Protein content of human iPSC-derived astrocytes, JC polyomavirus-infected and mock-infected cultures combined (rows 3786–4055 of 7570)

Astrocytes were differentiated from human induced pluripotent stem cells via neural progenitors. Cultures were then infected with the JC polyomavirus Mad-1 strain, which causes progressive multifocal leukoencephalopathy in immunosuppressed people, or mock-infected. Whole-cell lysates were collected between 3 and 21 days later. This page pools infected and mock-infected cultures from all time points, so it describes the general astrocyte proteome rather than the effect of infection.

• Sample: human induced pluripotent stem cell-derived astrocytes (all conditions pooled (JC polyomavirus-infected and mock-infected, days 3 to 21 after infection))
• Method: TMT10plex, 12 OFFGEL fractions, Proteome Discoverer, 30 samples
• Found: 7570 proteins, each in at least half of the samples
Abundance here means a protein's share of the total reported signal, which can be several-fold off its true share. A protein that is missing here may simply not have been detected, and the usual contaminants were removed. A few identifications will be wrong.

Arylsulfatase A (ARSA): 21 ppm; Synaptojanin-2-binding protein (SYNJ2BP): 21 ppm; Nuclease EXOG, mitochondrial (EXOG): 21 ppm; Cullin-associated NEDD8-dissociated protein 2 (CAND2): 21 ppm; Metaxin-3 (MTX3): 21 ppm; Cleavage stimulation factor subunit 2 (CSTF2): 21 ppm; mRNA-decapping enzyme 1A (DCP1A): 21 ppm; Cell cycle progression protein 1 (CCPG1): 21 ppm; Trafficking protein particle complex subunit 3 (TRAPPC3): 21 ppm; Transmembrane protein 132A (TMEM132A): 21 ppm; Protein sel-1 homolog 3 (SEL1L3): 21 ppm; NADH dehydrogenase [ubiquinone] 1 alpha subcomplex subunit 5 (NDUFA5): 21 ppm; EVI5-like protein (EVI5L): 21 ppm; F-box only protein 22 (FBXO22): 21 ppm; DNA replication complex GINS protein PSF2 (GINS2): 21 ppm; Pericentrin (PCNT): 21 ppm; Mortality factor 4-like protein 2 (MORF4L2): 21 ppm; Thioredoxin-like protein 4A (TXNL4A): 21 ppm; 1-acyl-sn-glycerol-3-phosphate acyltransferase alpha (AGPAT1): 21 ppm; Transmembrane protein 131 (TMEM131): 21 ppm; Multifunctional methyltransferase subunit TRM112-like protein (TRMT112): 21 ppm; Formylglycine-generating enzyme (SUMF1): 21 ppm; Sulfhydryl oxidase 2 (QSOX2): 21 ppm; G-protein coupled receptor family C group 5 member B (GPRC5B): 21 ppm; Zinc finger ZZ-type and EF-hand domain-containing protein 1 (ZZEF1): 21 ppm; Eukaryotic translation initiation factor 1b (EIF1B): 21 ppm.
Large ribosomal subunit protein mL63 (MRPL57): 21 ppm; Nuclear receptor-binding factor 2 (NRBF2): 21 ppm; Fasciculation and elongation protein zeta-2 (FEZ2): 21 ppm; Calcium load-activated calcium channel (TMCO1): 21 ppm; Mitochondrial intermediate peptidase (MIPEP): 21 ppm; BRCA1-associated protein (BRAP): 21 ppm; Alpha-internexin (INA): 21 ppm; 5'-AMP-activated protein kinase subunit beta-1 (PRKAB1): 21 ppm; Junctional adhesion molecule B (JAM2): 21 ppm; Progesterone-induced-blocking factor 1 (PIBF1): 21 ppm; Glycylpeptide N-tetradecanoyltransferase 2 (NMT2): 21 ppm; Carbonic anhydrase 13 (CA13): 21 ppm; UBX domain-containing protein 6 (UBXN6): 21 ppm; Lipoamide acyltransferase component of branched-chain alpha-keto acid dehydrogenase complex, mitochondrial (DBT): 21 ppm; Intracellular hyaluronan-binding protein 4 (HABP4): 21 ppm; Ras-related protein Rab-43 (RAB43): 21 ppm; Immunoglobulin superfamily member 8 (IGSF8): 21 ppm; HCG2039996 (PPAN-P2RY11): 21 ppm; NEDD8-conjugating enzyme UBE2F (UBE2F): 20 ppm; Dual specificity calcium/calmodulin-dependent 3',5'-cyclic nucleotide phosphodiesterase 1A (PDE1A): 20 ppm; Beta-adrenergic receptor kinase 1 (GRK2): 20 ppm; dCTP pyrophosphatase 1 (DCTPP1): 20 ppm; Protein kinase C iota type (PRKCI): 20 ppm; DET1- and DDB1-associated protein 1 (DDA1): 20 ppm; Endoplasmic reticulum metallopeptidase 1 (ERMP1): 20 ppm; Interferon regulatory factor 2-binding protein 2 (IRF2BP2): 20 ppm.
Cdc42 effector protein 4 (CDC42EP4): 20 ppm; Unconventional prefoldin RPB5 interactor 1 (URI1): 20 ppm; SH3 domain-binding protein 5-like (SH3BP5L): 20 ppm; Membrane-associated guanylate kinase, WW and PDZ domain-containing protein 1 (MAGI1): 20 ppm; Autophagy protein 5 (ATG5): 20 ppm; COMM domain-containing protein 7 (COMMD7): 20 ppm; Nibrin (NBN): 20 ppm; Ester hydrolase C11orf54 (C11orf54): 20 ppm; RWD domain-containing protein 1 (RWDD1): 20 ppm; Glycogenin-2 (GYG2): 20 ppm; Mitogen-activated protein kinase 14 (MAPK14): 20 ppm; cAMP-dependent protein kinase type II-beta regulatory subunit (PRKAR2B): 20 ppm; Zinc finger matrin-type protein 2 (ZMAT2): 20 ppm; Large ribosomal subunit protein uL15m (MRPL15): 20 ppm; DENN domain-containing protein 10 (DENND10): 20 ppm; Glutathione S-transferase Mu 1 (GSTM1): 20 ppm; Son of sevenless homolog 1 (SOS1): 20 ppm; Serine/threonine-protein kinase Nek1 (NEK1): 20 ppm; Protein O-glucosyltransferase 3 (POGLUT3): 20 ppm; Rho guanine nucleotide exchange factor TIAM1 (TIAM1): 20 ppm; Exosome complex component RRP43 (EXOSC8): 20 ppm; Xaa-Pro aminopeptidase 3 (XPNPEP3): 20 ppm; PHD finger protein 21A (PHF21A): 20 ppm; Nuclear factor NF-kappa-B p100 subunit (NFKB2): 20 ppm; Alpha/beta hydrolase domain-containing protein 16A (ABHD16A): 20 ppm; Zinc finger protein 330 (ZNF330): 20 ppm.
DNA repair protein XRCC4 (XRCC4): 20 ppm; Elongator complex protein 2 (ELP2): 20 ppm; Mitogen-activated protein kinase 9 (MAPK9): 20 ppm; Chromodomain-helicase-DNA-binding protein 3 (CHD3): 20 ppm; Tetraspanin-6 (TSPAN6): 20 ppm; Cyclin-T1 (CCNT1): 20 ppm; Phospholipid scramblase 3 (PLSCR3): 20 ppm; Sentrin-specific protease 3 (SENP3): 20 ppm; Arginyl-tRNA--protein transferase 1 (ATE1): 20 ppm; Pre-mRNA-splicing regulator WTAP (WTAP): 20 ppm; THO complex subunit 6 (THOC6): 20 ppm; Putative protein-lysine deacylase ABHD14B (ABHD14B): 20 ppm; Protein regulator of cytokinesis 1 (PRC1): 20 ppm; Phosphorylated adapter RNA export protein (PHAX): 20 ppm; Disabled homolog 2 (DAB2): 20 ppm; Fibulin-1 (FBLN1): 20 ppm; Calpain-7 (CAPN7): 20 ppm; ATPase family AAA domain-containing protein 2 (ATAD2): 20 ppm; Centrosomal protein of 131 kDa (CEP131): 20 ppm; Protein diaphanous homolog 3 (DIAPH3): 20 ppm; Putative heat shock protein HSP 90-beta 4 (HSP90AB4P): 20 ppm; Pro-cathepsin H (CTSH): 20 ppm; DNA replication complex GINS protein PSF3 (GINS3): 20 ppm; Histone acetyltransferase p300 (EP300): 20 ppm; Large ribosomal subunit protein bL33m (MRPL33): 20 ppm; RCR-type E3 ubiquitin transferase (MYCBP2): 20 ppm.
Small ribosomal subunit protein uS12m (MRPS12): 20 ppm; Tyrosine-protein kinase JAK1 (JAK1): 20 ppm; Selenoprotein N (SELENON): 20 ppm; Intraflagellar transport protein 122 homolog (IFT122): 20 ppm; PWWP domain-containing protein 2A (PWWP2A): 20 ppm; Butyrophilin subfamily 3 member A3 (BTN3A3): 20 ppm; DISP complex protein LRCH3 (LRCH3): 20 ppm; Guanine nucleotide-exchange factor SEC12 (PREB): 20 ppm; Inositol 1,4,5-trisphosphate receptor-interacting protein (ITPRIP): 20 ppm; Alpha-mannosidase 2C1 (MAN2C1): 20 ppm; Eukaryotic elongation factor 2 kinase (EEF2K): 20 ppm; Kinesin-like protein KIF7 (KIF7): 20 ppm; Cleavage and polyadenylation specificity factor subunit 2 (CPSF2): 20 ppm; Neogenin (NEO1): 20 ppm; Apolipoprotein D (APOD): 20 ppm; Anthrax toxin receptor 2 (ANTXR2): 20 ppm; FERM, ARHGEF and pleckstrin domain-containing protein 2 (FARP2): 19 ppm; 2'-5'-oligoadenylate synthase 3 (OAS3): 19 ppm; Large ribosomal subunit protein bL32m (MRPL32): 19 ppm; Nucleoporin Nup43 (NUP43): 19 ppm; Bifunctional coenzyme A synthase (COASY): 19 ppm; Eukaryotic translation initiation factor 4E transporter (EIF4ENIF1): 19 ppm; Nuclear distribution protein nudE homolog 1 (NDE1): 19 ppm; Peroxisomal biogenesis factor 3 (PEX3): 19 ppm; Lymphoid-specific helicase (HELLS): 19 ppm; Arginine/serine-rich coiled-coil protein 2 (RSRC2): 19 ppm.
Inositol hexakisphosphate kinase 1 (IP6K1): 19 ppm; Palmitoyltransferase ZDHHC17 (ZDHHC17): 19 ppm; Plexin-A1 (PLXNA1): 19 ppm; Tyrosine-protein kinase ABL1 (ABL1): 19 ppm; Signal recognition particle 19 kDa protein (SRP19): 19 ppm; Uncharacterized protein CXorf38 (CXorf38): 19 ppm; ATP synthase F(0) complex subunit a (MT-ATP6): 19 ppm; Probable cytosolic iron-sulfur protein assembly protein CIAO1 (CIAO1): 19 ppm; Cohesin subunit SA-1 (STAG1): 19 ppm; Bromodomain adjacent to zinc finger domain protein 1A (BAZ1A): 19 ppm; Protein-lysine N-trimethyltransferase SMYD5 (SMYD5): 19 ppm; Mitochondrial calcium uniporter regulator 1 (MCUR1): 19 ppm; Small ribosomal subunit protein mS26 (MRPS26): 19 ppm; Regulatory-associated protein of mTOR (RPTOR): 19 ppm; Pre-mRNA-splicing factor CWC22 homolog (CWC22): 19 ppm; Testis-expressed protein 264 (TEX264): 19 ppm; von Willebrand factor A domain-containing protein 8 (VWA8): 19 ppm; Ankyrin repeat- and BTB/POZ domain-containing protein 3 (ABTB3): 19 ppm; Glutathione peroxidase 7 (GPX7): 19 ppm; Pre-mRNA-processing factor 39 (PRPF39): 19 ppm; Probable C-mannosyltransferase DPY19L1 (DPY19L1): 19 ppm; Zinc finger CCCH domain-containing protein 14 (ZC3H14): 19 ppm; Coiled-coil domain-containing protein 92 (CCDC92): 19 ppm; Phosphatidylinositol 4,5-bisphosphate 3-kinase catalytic subunit alpha isoform (PIK3CA): 19 ppm; Nuclear factor NF-kappa-B p105 subunit (NFKB1): 19 ppm; Threonine--tRNA ligase, mitochondrial (TARS2): 19 ppm.
THO complex subunit 5 (THOC5): 19 ppm; Malonate--CoA ligase ACSF3, mitochondrial (ACSF3): 19 ppm; Probable E3 ubiquitin-protein ligase HERC1 (HERC1): 19 ppm; PH domain leucine-rich repeat-containing protein phosphatase 1 (PHLPP1): 19 ppm; Glycerophosphocholine phosphodiesterase GPCPD1 (GPCPD1): 19 ppm; Cell cycle exit and neuronal differentiation protein 1 (CEND1): 19 ppm; Mucin-5B (MUC5B): 19 ppm; Multivesicular body subunit 12B (MVB12B): 19 ppm; Survival motor neuron protein (SMN1): 19 ppm; Mediator of RNA polymerase II transcription subunit 23 (MED23): 19 ppm; Probable E3 ubiquitin-protein ligase HECTD4 (HECTD4): 19 ppm; Kinetochore protein Spc24 (SPC24): 19 ppm; Calcium-independent phospholipase A2-gamma (PNPLA8): 19 ppm; Zinc finger protein 618 (ZNF618): 19 ppm; Deoxyhypusine hydroxylase (DOHH): 19 ppm; HAUS augmin-like complex subunit 6 (HAUS6): 19 ppm; 2-oxoadipate dehydrogenase complex component E1 (DHTKD1): 19 ppm; Nucleolar protein 16 (NOP16): 19 ppm; Inhibitor of nuclear factor kappa-B kinase subunit alpha (CHUK): 19 ppm; Protein KRI1 homolog (KRI1): 19 ppm; tRNA (32-2'-O)-methyltransferase regulator THADA (THADA): 19 ppm; Mitochondrial pyruvate carrier (MPC2): 19 ppm; RNA-binding protein 7 (RBM7): 19 ppm; Histone-lysine N-methyltransferase EHMT2 (EHMT2): 19 ppm; Protein YIF1A (YIF1A): 19 ppm; Inactive glycosyltransferase 25 family member 3 (CERCAM): 19 ppm.
Cyclin-dependent kinase 13 (CDK13): 19 ppm; Mitochondrial pyruvate carrier (MPC1): 19 ppm, seen in 20 of 30; C-Jun-amino-terminal kinase-interacting protein 3 (MAPK8IP3): 19 ppm; 3',5'-cyclic-AMP phosphodiesterase 4B (PDE4B): 19 ppm; SAM and SH3 domain-containing protein 1 (SASH1): 19 ppm; Probable RNA-binding protein 19 (RBM19): 19 ppm; Glutamate receptor (GRID2): 19 ppm; TGF-beta-activated kinase 1 and MAP3K7-binding protein 1 (TAB1): 19 ppm; THO complex subunit 7 homolog (THOC7): 18 ppm; Transmembrane and coiled-coil domains protein 1 (TMCC1): 18 ppm; Ubiquitin-conjugating enzyme E2 D1 (UBE2D1): 18 ppm; Dysferlin (DYSF): 18 ppm; Opioid-binding protein/cell adhesion molecule (OPCML): 18 ppm; Metal cation symporter ZIP14 (SLC39A14): 18 ppm; Thymidine kinase, cytosolic (TK1): 18 ppm; Microtubule cross-linking factor 2 (MTCL2): 18 ppm; Rab proteins geranylgeranyltransferase component A 2 (CHML): 18 ppm; tRNA pseudouridine synthase A (PUS1): 18 ppm; 5'-nucleotidase (NT5C3A): 18 ppm; LisH domain-containing protein ARMC9 (ARMC9): 18 ppm; Beta-glucuronidase (GUSB): 18 ppm; Trafficking protein particle complex subunit 4 (TRAPPC4): 18 ppm; Ras-related protein Rab-39B (RAB39B): 18 ppm; RNA-binding protein PNO1 (PNO1): 18 ppm; Serine/threonine-protein phosphatase 6 regulatory ankyrin repeat subunit C (ANKRD52): 18 ppm; Monoacylglycerol lipase ABHD6 (ABHD6): 18 ppm.
HIRA-interacting protein 3 (HIRIP3): 18 ppm; Sec1 family domain-containing protein 2 (SCFD2): 18 ppm; COMM domain-containing protein 5 (COMMD5): 18 ppm; DCN1-like protein 1 (DCUN1D1): 18 ppm; Solute carrier family 35 member F1 (SLC35F1): 18 ppm; Polypeptide N-acetylgalactosaminyltransferase 1 (GALNT1): 18 ppm; Bromodomain adjacent to zinc finger domain protein 2A (BAZ2A): 18 ppm; Ubiquitin-associated domain-containing protein 1 (UBAC1): 18 ppm; Olfactomedin-like protein 3 (OLFML3): 18 ppm; Large ribosomal subunit protein mL64 (GADD45GIP1): 18 ppm; Histone acetyltransferase KAT8 (KAT8): 18 ppm; WD repeat-containing protein 75 (WDR75): 18 ppm; E3 ubiquitin-protein transferase MAEA (MAEA): 18 ppm; E3 ubiquitin-protein ligase HERC2 (HERC2): 18 ppm; Protein RFT1 homolog (RFT1): 18 ppm; Alpha-L-iduronidase (IDUA): 18 ppm; Cytochrome c oxidase subunit 7A2-like, mitochondrial (COX7A2L): 18 ppm; Galactose mutarotase (GALM): 18 ppm; RNA-binding protein 45 (RBM45): 18 ppm; Small ribosomal subunit protein bS6m (MRPS6): 18 ppm; Protein arginine methyltransferase NDUFAF7, mitochondrial (NDUFAF7): 18 ppm; Splicing factor, arginine/serine-rich 19 (SCAF1): 18 ppm; Centrosomal protein of 112 kDa (CEP112): 18 ppm; Lanosterol 14-alpha demethylase (CYP51A1): 18 ppm; Transmembrane protein 263 (TMEM263): 18 ppm; Ankyrin repeat and KH domain-containing protein 1 (ANKHD1): 18 ppm.
Ribonuclease P protein subunit p29 (POP4): 18 ppm; Histone-lysine N-methyltransferase SETDB1 (SETDB1): 18 ppm; RNA-binding protein 6 (RBM6): 18 ppm; AP-5 complex subunit zeta-1 (AP5Z1): 18 ppm; Transducin-like enhancer protein 1 (TLE1): 18 ppm; Ubiquitin/ISG15-conjugating enzyme E2 L6 (UBE2L6): 18 ppm; Matrix metalloproteinase-15 (MMP15): 18 ppm; Nucleoporin Nup37 (NUP37): 18 ppm; RNA-binding protein 27 (RBM27): 18 ppm; NHS-like protein 1 (NHSL1): 18 ppm; Serine/threonine-protein kinase PAK 4 (PAK4): 18 ppm; Vacuolar protein-sorting-associated protein 25 (VPS25): 18 ppm; TNF receptor-associated factor 6 (TRAF6): 18 ppm; SUZ RNA-binding domain-containing (SZRD1): 18 ppm; Proteasome maturation protein (POMP): 18 ppm; Fasciculation and elongation protein zeta-1 (FEZ1): 18 ppm; Tetratricopeptide repeat protein 9A (TTC9): 18 ppm; Coiled-coil domain-containing protein 55 (NSRP1): 18 ppm; tRNA (guanine(26)-N(2))-dimethyltransferase (TRMT1): 18 ppm; Ubiquitin-conjugating enzyme E2 G2 (UBE2G2): 18 ppm; Guanine nucleotide-binding protein G(i) subunit alpha-1 (GNAI1): 18 ppm; TNF receptor-associated factor 2 (TRAF2): 18 ppm; Migration and invasion enhancer 1 (MIEN1): 18 ppm; Vezatin (VEZT): 18 ppm; Mitochondrial nucleoid factor 1 (UQCC2): 18 ppm; sn-1-specific diacylglycerol lipase ABHD11 (ABHD11): 18 ppm.
Discoidin, CUB and LCCL domain-containing protein 2 (DCBLD2): 18 ppm; Double-stranded RNA-binding protein Staufen homolog 2 (STAU2): 18 ppm; Egl nine homolog 1 (EGLN1): 18 ppm; ADP-dependent glucokinase (ADPGK): 18 ppm; Protein virilizer homolog (VIRMA): 18 ppm; DNA polymerase alpha subunit B (A0A3B3ITS5): 18 ppm; Semaphorin-6A (SEMA6A): 18 ppm; Katanin p60 ATPase-containing subunit A-like 1 (KATNAL1): 18 ppm; RNA polymerase-associated protein LEO1 (LEO1): 18 ppm; Sorting nexin-8 (SNX8): 18 ppm.